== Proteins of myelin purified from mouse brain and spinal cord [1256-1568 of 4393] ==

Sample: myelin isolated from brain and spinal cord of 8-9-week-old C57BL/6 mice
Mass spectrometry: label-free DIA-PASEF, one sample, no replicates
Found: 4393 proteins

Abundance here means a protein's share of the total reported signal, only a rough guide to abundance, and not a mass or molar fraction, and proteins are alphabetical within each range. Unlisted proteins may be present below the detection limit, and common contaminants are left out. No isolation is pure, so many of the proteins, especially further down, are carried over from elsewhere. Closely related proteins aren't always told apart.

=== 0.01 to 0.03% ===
Gene,Accession,Known location
Acadvl,P50544,mitochondrion
Acap2,Q6ZQK5,endosome membrane and cell membrane
Acsbg1,Q99PU5,cytoplasm and cytoplasmic vesicle
Actr10,Q9QZB7,cytoplasm and cytoskeleton
Add2,Q9QYB8,cytoplasm and cytoskeleton
Agpat3,Q9D517,endoplasmic reticulum and nucleus
Aldh1l1,Q8R0Y6,cytoplasm and cytosol
Aldh9a1,Q9JLJ2,cytoplasm and cytosol
Alg2,Q9DBE8,endoplasmic reticulum
Ankfy1,Q810B6,cytoplasm and endosome membrane
Ap1b1,O35643,cytoplasmic vesicle and clathrin-coated vesicle membrane
Arf6,P62331,cytoplasm and cytosol
Arhgef10,Q8C033,
Arl8a,Q8VEH3,late endosome membrane and lysosome
Atad3a,Q925I1,mitochondrion
Atg9a,Q68FE2,preautophagosomal structure membrane and cytoplasmic vesicle
Atp2a3,Q64518,endoplasmic reticulum and sarcoplasmic reticulum membrane
Atp9a,O70228,early endosome membrane and recycling endosome membrane
Bcam,Q9R069,cell membrane
Bcap31,Q61335,endoplasmic reticulum
Bcs1l,Q9CZP5,mitochondrion
Bgn,P28653,secreted and extracellular space
Bola2,Q8BGS2,cytoplasm and nucleus
Bpnt1,Q9Z0S1,
C3,P01027,secreted and cell surface
Ca4,Q64444,cell membrane
Cacna1e,Q61290,membrane
Cap2,Q9CYT6,cell membrane
Capza1,P47753,cytoplasm and cytoskeleton
Caskin1,Q6P9K8,cytoplasm
Ccdc93,Q7TQK5,early endosome
Ccz1,Q8C1Y8,lysosome
Cdh13,Q9WTR5,cell membrane and cytoplasm
Cdr2l,A2A6T1,
Chat,Q03059,
Chmp1b2,Q9CQD4,cytoplasm and cytosol
Chmp6,P0C0A3,endomembrane system and endosome membrane
Cit,P49025,cytoplasm
Clip1,Q922J3,cytoplasm and cytoskeleton
Col6a1,Q04857,secreted and extracellular space
Cops4,O88544,cytoplasm and nucleus
Coq9,Q8K1Z0,mitochondrion
Coro1b,Q9WUM3,cytoplasm and cytoskeleton
Crk,Q64010,cytoplasm and cell membrane
Csk,P41241,cytoplasm and cell membrane
Csnk1g3,Q8C4X2,cytoplasm
Ctnna3,Q65CL1,cytoplasm and cytoskeleton
Ctnnb1,Q02248,cytoplasm and nucleus
Cul5,Q9D5V5,nucleus
Cyp27a1,Q9DBG1,mitochondrion
Dao,P18894,peroxisome and cytoplasm
Dars1,Q922B2,cytoplasm
Ddt,O35215,cytoplasm
Ddx1,Q91VR5,nucleus and cytoplasm
Ddx6,P54823,cytoplasm and p-body
Dguok,Q9QX60,mitochondrion and cytoplasm
Dhcr7,O88455,endoplasmic reticulum
Dhodh,O35435,mitochondrion
Dhrs7b,Q99J47,endoplasmic reticulum
Dixdc1,Q80Y83,cell junction and focal adhesion
Dmxl2,Q8BPN8,cytoplasmic vesicle and secretory vesicle
Dnaja3,Q99M87,mitochondrion and cytoplasm
Dnpep,Q9Z2W0,cytoplasm
Dst,Q91ZU6,cytoplasm and cytoskeleton
Dync1i1,O88485,cytoplasm and chromosome
Dync1li2,Q6PDL0,cytoplasm and cytoskeleton
Eef1g,Q9D8N0,
Efl1,Q8C0D5,
Efnb3,O35393,membrane
Ehd2,Q8BH64,cell membrane and membrane
Eif4a1,P60843,cytoplasm and perinuclear region
Eif4h,Q9WUK2,cytoplasm and perinuclear region
Elob,P62869,nucleus
Enoph1,Q8BGB7,cytoplasm and nucleus
Epdr1,Q99M71,lysosome and secreted
Eprs1,Q8CGC7,cytoplasm and cytosol
Ero1a,Q8R180,endoplasmic reticulum and Golgi
Etf1,Q8BWY3,cytoplasm
Evi5l,H3BKQ3,
Exoc6b,A6H5Z3,
Exoc8,Q6PGF7,cytoplasm and perinuclear region
Fabp5,Q05816,cytoplasm and nucleus
Fahd1,Q8R0F8,mitochondrion and cytoplasm
Fbn1,Q61554,secreted and extracellular space
Fbxo2,Q80UW2,cytoplasm and microsome membrane
Fermt2,Q8CIB5,cytoplasm and cell cortex
Fryl,F8VQ05,
G6pdx,Q00612,cytoplasm and cytosol
Ggt7,Q99JP7,membrane
Gipc1,Q9Z0G0,cytoplasm and membrane
Gng4,P50153,cell membrane
Grhpr,Q91Z53,
Grpel1,Q99LP6,mitochondrion
Hcn1,O88704,cell membrane
Hint3,Q9CPS6,cytoplasm and nucleus
Hnrnpa1,P49312,nucleus and cytoplasm
Hnrnpul2,Q00PI9,nucleus
Hp1bp3,Q3TEA8,nucleus and chromosome
Iba57,Q8CAK1,mitochondrion
Ilvbl,Q8BU33,endoplasmic reticulum
Impa1,O55023,cytoplasm
Itga7,Q61738,membrane
Kif13b,A0A286YCV9,
Kif5c,P28738,cytoplasm and cytoskeleton
Letmd1,Q924L1,mitochondrion and nucleus
Limch1,Q3UH68,cytoplasm and cytoskeleton
Lmnb1,P14733,nucleus
Lrrc59,Q922Q8,microsome membrane and endoplasmic reticulum
Lsm14b,Q8CGC4,cytoplasm and cytoplasmic ribonucleoprotein granule
Ltf,P08071,secreted and cytoplasmic granule
Map1lc3a,Q91VR7,endomembrane system and cytoplasmic vesicle
Map1s,Q8C052,nucleus and cytoplasm
Map2k2,Q63932,cytoplasm and membrane
Mapk10,Q61831,cytoplasm and membrane
Mark3,Q03141,cell membrane and cell projection
Mat2a,Q3THS6,
Mblac2,Q8BL86,endoplasmic reticulum and cell membrane
Mef2d,Q63943,nucleus
Mgst3,Q9CPU4,mitochondrion
Micos13,Q8R404,mitochondrion
Mink1,Q9JM52,cytoplasm and postsynaptic density
Mlec,Q6ZQI3,endoplasmic reticulum
Mpdu1,Q9R0Q9,membrane
Mpp1,P70290,cell membrane and cell projection
Mpp3,O88910,apical cell membrane and cell membrane
Mri1,Q9CQT1,cytoplasm and nucleus
Mrpl37,Q921S7,mitochondrion
Mrpl40,Q9Z2Q5,mitochondrion
Mtcl3,Q6NZL0,membrane
Mtpn,P62774,cytoplasm and nucleus
Mtx1,P47802,mitochondrion
Myo1b,P46735,
Nans,Q99J77,cytoplasm
Ncl,P09405,nucleus and nucleolus
Ncs1,Q8BNY6,Golgi and postsynaptic density
Ndrg3,Q9QYF9,
Ndrg4,Q8BTG7,cytoplasm and cytosol
Nf2,P46662,cell membrane and cell projection
Nisch,Q80TM9,cell membrane and cytoplasm
Nol3,Q9D1X0,cytoplasm and mitochondrion
Nrgn,P60761,cytoplasm and synapse
Oplah,Q8K010,cytoplasm and cytosol
Ostf1,Q62422,cytoplasm
Otub1,Q7TQI3,cytoplasm
Oxsr1,Q6P9R2,cytoplasm
Pabpc1,P29341,cytoplasm and stress granule
Pacs2,Q3V3Q7,endoplasmic reticulum and mitochondrion
Pals2,Q9JLB0,membrane
Panx2,Q6IMP4,cell membrane and Golgi
Pcbp2,Q61990,nucleus and cytoplasm
Pcp4,P63054,
Pcyox1,Q9CQF9,lysosome
Pkp4,Q68FH0,cell junction and desmosome
Por,P37040,endoplasmic reticulum
Ppa2,Q91VM9,mitochondrion
Ppp1r12a,Q9DBR7,cytoplasm and cytoskeleton
Ppp1r1b,Q60829,cytoplasm
Preb,Q9WUQ2,endoplasmic reticulum and nucleus
Prkaca,P05132,cytoplasm and cell membrane
Prkcsh,O08795,endoplasmic reticulum
Prxl2b,Q9DB60,cytoplasm and cytosol
Psma5,Q9Z2U1,cytoplasm and nucleus
Psmc6,P62334,cytoplasm and nucleus
Psmd4,O35226,
Ptpn11,P35235,cytoplasm
Ptprn2,P80560,cytoplasmic vesicle and secretory vesicle membrane
Rab23,P35288,cell membrane and cytoplasm
Rabgap1l,A6H6A9,early endosome and Golgi
Rap2b,P61226,recycling endosome membrane
Rftn2,Q8CHX7,cell membrane
Rmnd1,Q8CI78,mitochondrion
Rock2,P70336,cytoplasm and cell membrane
Rpl10a,P53026,cytoplasm
Rpl11,Q9CXW4,nucleus and nucleolus
Rpl17,Q9CPR4,cytoplasm
Rpl27,P61358,cytoplasm and cytosol
Rpl9,P51410,cytoplasm
Rpn2,Q9DBG6,endoplasmic reticulum
Rps14,P62264,cytoplasm and nucleus
Rps2,P25444,cytoplasm and nucleus
Rps28,P62858,cytoplasm and cytosol
Rps4x,P62702,cytoplasm and nucleus
Rps6,P62754,cytoplasm and nucleus
Rps6ka1,P18653,nucleus and cytoplasm
Rrbp1,Q99PL5,endoplasmic reticulum
Rtcb,Q99LF4,nucleus and cytoplasm
S1pr5,Q91X56,cell membrane
Sbds,P70122,cytoplasm and nucleus
Sbf1,Q6ZPE2,cytoplasm and perinuclear region
Scamp1,Q8K021,Golgi and recycling endosome membrane
Scamp5,Q9JKD3,cell membrane and Golgi
Scn4b,Q7M729,cell membrane
Sdr39u1,Q5M8N4,
Set,Q9EQU5,cytoplasm and cytosol
Sh3kbp1,Q8R550,cytoplasm and cytoskeleton
Shtn1,Q8K2Q9,perikaryon and cell projection
Slc13a3,Q91Y63,cell membrane
Slc27a4,Q91VE0,endoplasmic reticulum
Slc30a9,Q5IRJ6,mitochondrion and nucleus
Snx12,O70493,membrane
Sorbs1,Q62417,cell junction and adherens junction
Sord,Q64442,mitochondrion and cell projection
Spcs2,Q9CYN2,endoplasmic reticulum
Spr,Q64105,cytoplasm
Spred1,Q924S8,cell membrane and membrane
Srm,Q64674,
Strap,Q9Z1Z2,cytoplasm and nucleus
Stx16,Q8BVI5,Golgi
Stxbp5,Q8K400,cytoplasm and cell membrane
Suclg2,Q9Z2I8,mitochondrion
Syt7,Q9R0N7,cell membrane and presynaptic cell membrane
Tesc,Q9JKL5,nucleus and cytoplasm
Timm8a1,Q9WVA2,mitochondrion
Tinagl1,Q99JR5,secreted
Tmem106b,Q80X71,late endosome membrane and lysosome
Tmem35a,Q9D328,peroxisome and cytoplasmic vesicle
Tmpo,Q61033,nucleus and chromosome
Tomm34,Q9CYG7,cytoplasm and mitochondrion
Tpd52l2,Q9CYZ2,
Trim3,Q9R1R2,cytoplasm and early endosome
Tsn,Q62348,cytoplasm and nucleus
Ubr4,A2AN08,cytoplasm and cytoskeleton
Ufsp2,Q99K23,endoplasmic reticulum and cytoplasm
Ugp2,Q91ZJ5,cytoplasm
Usp8,Q80U87,cytoplasm and nucleus
Vat1l,Q80TB8,
Vps26a,P40336,cytoplasm and endosome membrane
Vps29,Q9QZ88,cytoplasm and membrane
Wdr37,Q8CBE3,cytoplasm and nucleus
Wdr54,Q9R0D8,vesicle and cytoplasm
Wnk1,P83741,cytoplasm and nucleus

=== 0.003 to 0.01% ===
Symbol,Protein id,Known location
Abcb7,Q61102,mitochondrion
Acaa1a,Q921H8,peroxisome
Acp6,Q8BP40,mitochondrion
Adcy9,P51830,cell membrane
Akr7a2,Q8CG76,mitochondrion and Golgi
Aldh1a7,O35945,cytoplasm
Ampd2,Q9DBT5,
Apoe,P08226,secreted and extracellular space
Armc10,Q9D0L7,endoplasmic reticulum and mitochondrion
Atp6v1g2,Q9WTT4,melanosome and cytoplasmic vesicle
Cacna2d2,Q6PHS9,membrane
Clmn,Q8C5W0,membrane and cytoplasm
Cse1l,Q9ERK4,cytoplasm and nucleus
Ctnna1,P26231,cytoplasm and cytoskeleton
Cyfip2,Q5SQX6,cytoplasm and nucleus
Ddx39b,Q9Z1N5,nucleus and cytoplasm
Denr,Q9CQJ6,cytoplasm
Des,P31001,cytoplasm and myofibril
Dip2a,Q8BWT5,cell membrane and mitochondrion
Dpp10,Q6NXK7,cell membrane
Dtna,Q9D2N4,cytoplasm and synapse
Dynlrb1,P62627,cytoplasm and cytoskeleton
Efr3b,Q6ZQ18,cell membrane and cytoplasm
Eif2s1,Q6ZWX6,cytoplasm and stress granule
Eif3b,Q8JZQ9,cytoplasm and stress granule
Eif5,P59325,cytoplasm
Eps15,P42567,cytoplasm and cell membrane
Fam234a,Q8C0Z1,membrane
Fam98a,Q3TJZ6,
Fkbp3,Q62446,nucleus
Fn3k,Q9ER35,
Fus,P56959,nucleus
Fyn,P39688,cytoplasm and nucleus
Gabrb3,P63080,postsynaptic cell membrane and cell membrane
Git1,Q68FF6,cytoplasm and presynapse
Gsr,P47791,mitochondrion and cytoplasm
Hectd1,Q69ZR2,
Hmox2,O70252,microsome membrane and endoplasmic reticulum
Hspb1,P14602,cytoplasm and nucleus
Krt7,Q9DCV7,
Lxn,P70202,cytoplasm
Maip1,Q8BHE8,mitochondrion
Maob,Q8BW75,mitochondrion
Mapk8ip3,Q9ESN9,cytoplasm and Golgi
Mthfd1l,Q3V3R1,mitochondrion
Mylk,Q6PDN3,cytoplasm and cell projection
Nampt,Q99KQ4,nucleus and cytoplasm
Ocrl,Q6NVF0,cytoplasmic vesicle and phagosome membrane
Pde6d,O55057,cytoplasm and cytosol
Pdlim7,Q3TJD7,cytoplasm and cytoskeleton
Phka1,P18826,cell membrane
Pi4ka,E9Q3L2,cytoplasm and cell membrane
Plpbp,Q9Z2Y8,
Pnkd,Q69ZP3,cell membrane and mitochondrion
Ppp2r2a,Q6P1F6,
Ppp5c,Q60676,nucleus and cytoplasm
Psap,Q61207,secreted and lysosome
Psmc1,P62192,cytoplasm and nucleus
Psmd11,Q8BG32,
Psmd12,Q9D8W5,
Rab24,P35290,cytoplasm and cytosol
Rab9a,Q9R0M6,cell membrane and endoplasmic reticulum
Rack1,P68040,cell membrane and cytoplasm
Rhpn2,Q8BWR8,cytoplasm and perinuclear region
Rims1,Q99NE5,cell membrane and synapse
Rpl14,Q9CR57,cytoplasm
Rpl21,O09167,cytoplasm and cytosol
Scamp3,O35609,membrane
Selenbp1,P17563,nucleus and cytoplasm
Sema7a,Q9QUR8,cell membrane
Sh3bgrl2,Q8BG73,nucleus
Slc1a4,O35874,membrane and melanosome
Slc43a2,Q8CGA3,cell membrane and basolateral cell membrane
Sort1,Q6PHU5,Golgi and endosome membrane
Srp72,F8VQC1,
Tmem160,Q9D938,mitochondrion
Tomm40,Q9QYA2,mitochondrion
Tpp2,Q64514,cytoplasm and nucleus
Trappc4,Q9ES56,postsynaptic cell membrane and Golgi
Ube2i,P63280,nucleus and cytoplasm
Ubfd1,Q78JW9,
Vps26b,Q8C0E2,cytoplasm and membrane